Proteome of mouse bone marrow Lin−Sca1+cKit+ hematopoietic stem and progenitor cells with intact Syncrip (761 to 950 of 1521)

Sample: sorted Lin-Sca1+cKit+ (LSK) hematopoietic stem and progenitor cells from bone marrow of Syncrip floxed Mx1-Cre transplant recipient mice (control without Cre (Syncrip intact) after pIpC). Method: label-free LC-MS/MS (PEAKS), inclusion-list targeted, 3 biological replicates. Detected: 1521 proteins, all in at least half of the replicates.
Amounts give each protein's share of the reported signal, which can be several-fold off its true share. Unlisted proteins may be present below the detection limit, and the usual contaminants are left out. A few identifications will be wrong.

Lsm14a (Protein LSM14 homolog A) [Q8K2F8]: 78 ppm; Copb2 (Coatomer subunit beta') [O55029]: 78 ppm; Psmb2 (Proteasome subunit beta type-2) [Q9R1P3]: 77 ppm; Mydgf (Myeloid-derived growth factor) [Q9CPT4]: 77 ppm; Snrnp40 (U5 small nuclear ribonucleoprotein 40 kDa protein) [Q6PE01]: 77 ppm; Nup50 (Nuclear pore complex protein Nup50) [Q9JIH2]: 77 ppm; Atp5pb (ATP synthase peripheral stalk subunit b, mitochondrial) [Q9CQQ7]: 77 ppm, found in 2 of 3; Luc7l3 (Luc7-like protein 3) [Q5SUF2]: 77 ppm; Ddx19a (ATP-dependent RNA helicase DDX19A) [Q61655]: 77 ppm; Rprd1b (Regulation of nuclear pre-mRNA domain-containing protein 1B) [Q9CSU0]: 77 ppm; Sars1 (Serine--tRNA ligase, cytoplasmic) [P26638]: 76 ppm; Eif3k (Eukaryotic translation initiation factor 3 subunit K) [Q9DBZ5]: 75 ppm, found in 2 of 3; Plrg1 (Pleiotropic regulator 1) [Q922V4]: 75 ppm; Psmd6 (26S proteasome non-ATPase regulatory subunit 6) [Q99JI4]: 75 ppm, found in 2 of 3; Pqbp1 (Polyglutamine-binding protein 1) [Q91VJ5]: 74 ppm; Psmg1 (Proteasome assembly chaperone 1) [Q9JK23]: 74 ppm; Eif3m (Eukaryotic translation initiation factor 3 subunit M) [Q99JX4]: 73 ppm; Hdgfl2 (Hepatoma-derived growth factor-related protein 2) [Q3UMU9]: 73 ppm; Psmb8 (Proteasome subunit beta type-8) [P28063]: 73 ppm; Bola2 (BolA-like protein 2) [Q8BGS2]: 73 ppm, found in 2 of 3; Rrbp1 (Ribosome-binding protein 1) [Q99PL5]: 73 ppm; Uhrf1 (E3 ubiquitin-protein ligase UHRF1) [Q8VDF2]: 72 ppm; Bud31 (Protein BUD31 homolog) [Q6PGH1]: 72 ppm; Wars1 (Tryptophan--tRNA ligase, cytoplasmic) [P32921]: 72 ppm; Sash3 (SAM and SH3 domain-containing protein 3) [Q8K352]: 72 ppm; Ndufa10 (NADH dehydrogenase [ubiquinone] 1 alpha subcomplex subunit 10, mitochondrial) [Q99LC3]: 72 ppm; Mri1 (Methylthioribose-1-phosphate isomerase) [Q9CQT1]: 71 ppm.
Acyp1 (Acylphosphatase-1) [P56376]: 71 ppm; RTRAF (RNA transcription, translation and transport factor protein) [Q9CQE8]: 71 ppm; Dstn (Destrin) [Q9R0P5]: 70 ppm; Chordc1 (Cysteine and histidine-rich domain-containing protein 1) [Q9D1P4]: 70 ppm; Lap3 (Cytosol aminopeptidase) [Q9CPY7]: 70 ppm; Hk1 (Hexokinase-1) [P17710]: 70 ppm; Lmnb2 (Lamin-B2) [P21619]: 70 ppm; Calu (Calumenin) [O35887]: 70 ppm; Tcerg1 (Transcription elongation regulator 1) [Q8CGF7]: 69 ppm; Eif3f (Eukaryotic translation initiation factor 3 subunit F) [Q9DCH4]: 69 ppm; Farsb (Phenylalanine--tRNA ligase beta subunit) [Q9WUA2]: 69 ppm; Npc2 (NPC intracellular cholesterol transporter 2) [Q9Z0J0]: 69 ppm, found in 2 of 3; Pes1 (Pescadillo homolog) [Q9EQ61]: 69 ppm; Tnpo1 (Transportin-1) [Q8BFY9]: 69 ppm; Aldh18a1 (Delta-1-pyrroline-5-carboxylate synthase) [Q9Z110]: 68 ppm; F13a1 (Coagulation factor XIII A chain) [Q8BH61]: 68 ppm; Rpn2 (Dolichyl-diphosphooligosaccharide--protein glycosyltransferase subunit 2) [Q9DBG6]: 68 ppm, found in 2 of 3; Lsm2 (U6 snRNA-associated Sm-like protein LSm2) [O35900]: 68 ppm; Ppie (Peptidyl-prolyl cis-trans isomerase E) [Q9QZH3]: 68 ppm; Usp14 (Ubiquitin carboxyl-terminal hydrolase 14) [Q9JMA1]: 68 ppm; Gars1 (Glycine--tRNA ligase) [Q9CZD3]: 67 ppm; Hnrnpll (Heterogeneous nuclear ribonucleoprotein L-like) [Q921F4]: 67 ppm; Ndufs5 (NADH dehydrogenase [ubiquinone] iron-sulfur protein 5) [Q99LY9]: 67 ppm; Mogs (Mannosyl-oligosaccharide glucosidase) [Q80UM7]: 67 ppm; Pdlim1 (PDZ and LIM domain protein 1) [O70400]: 67 ppm; Spcs2 (Signal peptidase complex subunit 2) [Q9CYN2]: 67 ppm; Abce1 (ATP-binding cassette sub-family E member 1) [P61222]: 67 ppm.
Pfdn5 (Prefoldin subunit 5) [Q9WU28]: 66 ppm; Elob (Elongin-B) [P62869]: 66 ppm, found in 2 of 3; Ubxn1 (UBX domain-containing protein 1) [Q922Y1]: 66 ppm; Iars1 (Isoleucine--tRNA ligase, cytoplasmic) [Q8BU30]: 66 ppm; Fis1 (Mitochondrial fission 1 protein) [Q9CQ92]: 66 ppm; Msh2 (DNA mismatch repair protein Msh2) [P43247]: 65 ppm; Snrpf (Small nuclear ribonucleoprotein F) [P62307]: 64 ppm; Vps13a (Intermembrane lipid transfer protein VPS13A) [Q5H8C4]: 64 ppm, found in 2 of 3; Pbdc1 (Protein PBDC1) [Q9D0B6]: 64 ppm; Set (Protein SET) [Q9EQU5]: 64 ppm, found in 2 of 3; Atp1b3 (Sodium/potassium-transporting ATPase subunit beta-3) [P97370]: 63 ppm; Phpt1 (14 kDa phosphohistidine phosphatase) [Q9DAK9]: 63 ppm; Ppp1r14b (Protein phosphatase 1 regulatory subunit 14B) [Q62084]: 62 ppm; Bcas2 (Pre-mRNA-splicing factor SPF27) [Q9D287]: 62 ppm; Adsl (Adenylosuccinate lyase) [P54822]: 62 ppm; Nup93 (Nuclear pore complex protein Nup93) [Q8BJ71]: 62 ppm, found in 2 of 3; Sun2 (SUN domain-containing protein 2) [Q8BJS4]: 62 ppm; Eci1 (Enoyl-CoA delta isomerase 1, mitochondrial) [P42125]: 61 ppm; Nup98 (Nuclear pore complex protein Nup98-Nup96) [Q6PFD9]: 61 ppm, found in 2 of 3; Eny2 (Transcription and mRNA export factor ENY2) [Q9JIX0]: 61 ppm; Psmb9 (Proteasome subunit beta type-9) [P28076]: 61 ppm; Rcn2 (Reticulocalbin-2) [Q8BP92]: 61 ppm; Nup58 (Nucleoporin p58/p45) [Q8R332]: 61 ppm, found in 2 of 3; Nat10 (RNA cytidine acetyltransferase) [Q8K224]: 60 ppm; Gnl3 (Guanine nucleotide-binding protein-like 3) [Q8CI11]: 60 ppm; Ilf2 (Interleukin enhancer-binding factor 2) [Q9CXY6]: 60 ppm; Uchl5 (Ubiquitin carboxyl-terminal hydrolase isozyme L5) [Q9WUP7]: 60 ppm.
Atp6v1b2 (V-type proton ATPase subunit B, brain isoform) [P62814]: 60 ppm; Larp1 (La-related protein 1) [Q6ZQ58]: 59 ppm; Itgb1 (Integrin beta-1) [P09055]: 59 ppm; Impa2 (Inositol monophosphatase 2) [Q91UZ5]: 59 ppm; Srsf9 (Serine/arginine-rich splicing factor 9) [Q9D0B0]: 58 ppm; Ptbp3 (Polypyrimidine tract-binding protein 3) [Q8BHD7]: 58 ppm; Mtrex (Exosome RNA helicase MTR4) [Q9CZU3]: 57 ppm; Rab10 (Ras-related protein Rab-10) [P61027]: 57 ppm; Cirbp (Cold-inducible RNA-binding protein) [P60824]: 57 ppm; Ubqln1 (Ubiquilin-1) [Q8R317]: 57 ppm; Tomm34 (Mitochondrial import receptor subunit TOM34) [Q9CYG7]: 57 ppm; Adk (Adenosine kinase) [P55264]: 57 ppm; Smchd1 (Structural maintenance of chromosomes flexible hinge domain-containing protein 1) [Q6P5D8]: 57 ppm; Lonp1 (Lon protease homolog, mitochondrial) [Q8CGK3]: 57 ppm; Psmb6 (Proteasome subunit beta type-6) [Q60692]: 56 ppm, found in 2 of 3; Supt5h (Transcription elongation factor SPT5) [O55201]: 56 ppm; Txndc17 (Thioredoxin domain-containing protein 17) [Q9CQM5]: 56 ppm; Cd34 (Hematopoietic progenitor cell antigen CD34) [Q64314]: 56 ppm; Prkar2b (cAMP-dependent protein kinase type II-beta regulatory subunit) [P31324]: 56 ppm; Dnph1 (5-hydroxymethyl-dUMP N-hydrolase) [Q80VJ3]: 56 ppm; Yars1 (Tyrosine--tRNA ligase, cytoplasmic) [Q91WQ3]: 55 ppm; Cyc1 (Cytochrome c1, heme protein, mitochondrial) [Q9D0M3]: 55 ppm, found in 2 of 3; Xrn2 (5'-3' exoribonuclease 2) [Q9DBR1]: 55 ppm; Kpna2 (Importin subunit alpha-1) [P52293]: 55 ppm; Cd44 (CD44 antigen) [P15379]: 55 ppm, found in 2 of 3; Atp1a1 (Sodium/potassium-transporting ATPase subunit alpha-1) [Q8VDN2]: 55 ppm; Ddx42 (ATP-dependent RNA helicase DDX42) [Q810A7]: 55 ppm.
Son (Protein SON) [Q9QX47]: 55 ppm; Sord (Sorbitol dehydrogenase) [Q64442]: 54 ppm; Flnb (Filamin-B) [Q80X90]: 54 ppm; Psat1 (Phosphoserine aminotransferase) [Q99K85]: 54 ppm, found in 2 of 3; Myg1 (MYG1 exonuclease) [Q9JK81]: 54 ppm; Chmp4b (Charged multivesicular body protein 4b) [Q9D8B3]: 54 ppm, found in 2 of 3; H1-0 (Histone H1.0) [P10922]: 53 ppm, found in 2 of 3; Smu1 (WD40 repeat-containing protein SMU1) [Q3UKJ7]: 53 ppm; Elmo1 (Engulfment and cell motility protein 1) [Q8BPU7]: 53 ppm; Psmb10 (Proteasome subunit beta type-10) [O35955]: 53 ppm; Cstb (Cystatin-B) [Q62426]: 52 ppm, found in 2 of 3; Slc3a2 (Amino acid transporter heavy chain SLC3A2) [P10852]: 52 ppm; Mtap (S-methyl-5'-thioadenosine phosphorylase) [Q9CQ65]: 52 ppm; Atp5if1 (ATPase inhibitor, mitochondrial) [O35143]: 52 ppm, found in 2 of 3; Sod2 (Superoxide dismutase [Mn], mitochondrial) [P09671]: 51 ppm; Uchl3 (Ubiquitin carboxyl-terminal hydrolase isozyme L3) [Q9JKB1]: 51 ppm; Slc25a4 (ADP/ATP translocase 1) [P48962]: 51 ppm; Smarce1 (SWI/SNF-related matrix-associated actin-dependent regulator of chromatin subfamily E member 1) [O54941]: 51 ppm, found in 2 of 3; Nudt21 (Cleavage and polyadenylation specificity factor subunit 5) [Q9CQF3]: 51 ppm; Tmed10 (Transmembrane emp24 domain-containing protein 10) [Q9D1D4]: 51 ppm; Copz1 (Coatomer subunit zeta-1) [P61924]: 50 ppm, found in 2 of 3; Ctsb (Cathepsin B) [P10605]: 50 ppm; Copa (Coatomer subunit alpha) [Q8CIE6]: 50 ppm, found in 2 of 3; Naa10 (N-alpha-acetyltransferase 10) [Q9QY36]: 49 ppm; Pgm2 (Phosphopentomutase) [Q7TSV4]: 49 ppm; G3bp2 (Ras GTPase-activating protein-binding protein 2) [P97379]: 49 ppm; Smc2 (Structural maintenance of chromosomes protein 2) [Q8CG48]: 48 ppm.
Mycbp (c-Myc-binding protein) [Q9EQS3]: 48 ppm; Hnrnph2 (Heterogeneous nuclear ribonucleoprotein H2) [P70333]: 48 ppm; Tsfm (Elongation factor Ts, mitochondrial) [Q9CZR8]: 48 ppm, found in 2 of 3; Plcg2 (1-phosphatidylinositol 4,5-bisphosphate phosphodiesterase gamma-2) [Q8CIH5]: 48 ppm; Smarcc2 (SWI/SNF complex subunit SMARCC2) [Q6PDG5]: 48 ppm; Actr1a (Alpha-centractin) [P61164]: 48 ppm, found in 2 of 3; Timm50 (Mitochondrial import inner membrane translocase subunit TIM50) [Q9D880]: 48 ppm; Shmt1 (Serine hydroxymethyltransferase, cytosolic) [P50431]: 47 ppm; Uqcrq (Cytochrome b-c1 complex subunit 8) [Q9CQ69]: 47 ppm, found in 2 of 3; Umps (Uridine 5'-monophosphate synthase) [P13439]: 47 ppm; Msra (Mitochondrial peptide methionine sulfoxide reductase) [Q9D6Y7]: 47 ppm, found in 2 of 3; Safb (Scaffold attachment factor B1) [D3YXK2]: 47 ppm; Psmb4 (Proteasome subunit beta type-4) [P99026]: 47 ppm; Pitpna (Phosphatidylinositol transfer protein alpha isoform) [P53810]: 47 ppm; Polr2e (DNA-directed RNA polymerases I, II, and III subunit RPABC1) [Q80UW8]: 47 ppm; Timm8a1 (Mitochondrial import inner membrane translocase subunit Tim8 A) [Q9WVA2]: 46 ppm, found in 2 of 3; Eif3e (Eukaryotic translation initiation factor 3 subunit E) [P60229]: 46 ppm; Erp44 (Endoplasmic reticulum resident protein 44) [Q9D1Q6]: 46 ppm; Csnk2a1 (Casein kinase II subunit alpha) [Q60737]: 46 ppm, found in 2 of 3; Aldh1a1 (Aldehyde dehydrogenase 1A1) [P24549]: 46 ppm; Rae1 (mRNA export factor) [Q8C570]: 46 ppm, found in 2 of 3; Rnaseh2a (Ribonuclease H2 subunit A) [Q9CWY8]: 46 ppm; Akr1a1 (Aldo-keto reductase family 1 member A1) [Q9JII6]: 46 ppm; Ctsz (Cathepsin Z) [Q9WUU7]: 45 ppm, found in 2 of 3; Tomm20 (Mitochondrial import receptor subunit TOM20 homolog) [Q9DCC8]: 45 ppm; Pin1 (Peptidyl-prolyl cis-trans isomerase NIMA-interacting 1) [Q9QUR7]: 45 ppm; Aars1 (Alanine--tRNA ligase, cytoplasmic) [Q8BGQ7]: 45 ppm.
Smarcb1 (SWI/SNF-related matrix-associated actin-dependent regulator of chromatin subfamily B member 1) [Q9Z0H3]: 45 ppm; Rps29 (Small ribosomal subunit protein uS14) [P62274]: 44 ppm, found in 2 of 3; Fabp5 (Fatty acid-binding protein 5) [Q05816]: 44 ppm; Rfc1 (Replication factor C subunit 1) [P35601]: 44 ppm; Cndp2 (Cytosolic non-specific dipeptidase) [Q9D1A2]: 44 ppm; Pafah1b2 (Platelet-activating factor acetylhydrolase IB subunit alpha2) [Q61206]: 44 ppm; Pdcd11 (Protein RRP5 homolog) [Q6NS46]: 44 ppm; Rab5c (Ras-related protein Rab-5C) [P35278]: 44 ppm; Stoml2 (Stomatin-like protein 2, mitochondrial) [Q99JB2]: 44 ppm; Rpf2 (Ribosome production factor 2 homolog) [Q9JJ80]: 44 ppm; Cpne1 (Copine-1) [Q8C166]: 43 ppm; Arhgef2 (Rho guanine nucleotide exchange factor 2) [Q60875]: 43 ppm, found in 2 of 3; Copb1 (Coatomer subunit beta) [Q9JIF7]: 43 ppm; Aimp2 (Aminoacyl tRNA synthase complex-interacting multifunctional protein 2) [Q8R010]: 43 ppm; Farsa (Phenylalanine--tRNA ligase alpha subunit) [Q8C0C7]: 43 ppm, found in 2 of 3; Dbnl (Drebrin-like protein) [Q62418]: 43 ppm; Naxe (NAD(P)H-hydrate epimerase) [Q8K4Z3]: 42 ppm; Acsf2 (Medium-chain acyl-CoA ligase ACSF2, mitochondrial) [Q8VCW8]: 42 ppm; Prkar1a (cAMP-dependent protein kinase type I-alpha regulatory subunit) [Q9DBC7]: 42 ppm; Epx (Eosinophil peroxidase) [P49290]: 42 ppm, found in 2 of 3; Prpf40a (Pre-mRNA-processing factor 40 homolog A) [Q9R1C7]: 42 ppm; Prp4k (Serine/threonine-protein kinase PRP4 homolog) [Q61136]: 42 ppm; Macrod1 (ADP-ribose glycohydrolase MACROD1) [Q922B1]: 41 ppm; Qars1 (Glutamine--tRNA ligase) [Q8BML9]: 41 ppm; Pfdn2 (Prefoldin subunit 2) [O70591]: 41 ppm, found in 2 of 3; Rsu1 (Ras suppressor protein 1) [Q01730]: 41 ppm; Ssr4 (Translocon-associated protein subunit delta) [Q62186]: 41 ppm.
Hirip3 (HIRA-interacting protein 3) [Q8BLH7]: 40 ppm.